At5g03700 – PAN domain-containing protein At5g03700 in Arabidopsis thaliana [Q9LZR8]

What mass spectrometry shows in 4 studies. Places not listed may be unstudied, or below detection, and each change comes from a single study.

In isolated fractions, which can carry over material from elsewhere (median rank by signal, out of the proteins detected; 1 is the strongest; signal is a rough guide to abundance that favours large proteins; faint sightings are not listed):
cultured cells, clathrin-coated vesicles	no. 380 of 3400 (1 study)

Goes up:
imbibed (48 h) vs after-ripened seeds, monosomal fraction — seeds of Arabidopsis thaliana accession Col-0 — 3.3x (n=3)
24 h white light vs 0 h (etiolated) — whole seedlings of Arabidopsis thaliana Col-0 grown 3 days in the dark — 1.9x (n=3)
96 h white light vs 0 h (etiolated) — whole seedlings of Arabidopsis thaliana Col-0 grown 3 days in the dark — 2.2x (n=3)

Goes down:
lon1-1 mutant vs wild type Col-0 — 8-day-old dark-grown seedlings of Arabidopsis thaliana — 2.2x (n=3)